## LOC100281588 – Purple acid phosphatase, Zea mays

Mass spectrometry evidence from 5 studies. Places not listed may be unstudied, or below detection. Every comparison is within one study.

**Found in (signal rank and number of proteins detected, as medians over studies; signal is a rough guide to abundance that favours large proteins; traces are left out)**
- root: no. 1000 of 3700 (2 studies, 650 to 1400)
- leaf: no. 800 of 1600 (2 studies, 590 to 1000)

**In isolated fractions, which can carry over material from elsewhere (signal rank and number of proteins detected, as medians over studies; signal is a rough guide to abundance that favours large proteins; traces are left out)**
- root apoplast, apoplastic fluid: no. 110 of 1200 (1 study)

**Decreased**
- water stress vs well-watered, in leaves of drought-sensitive popcorn inbred line L61 (Zea mays var. everta): 1.6x (n=3)
- PEG osmotic stress vs control in sensitive line, in leaves of popcorn maize seedlings of the osmotic-sensitive inbred line 1877-3: 2x (n=3)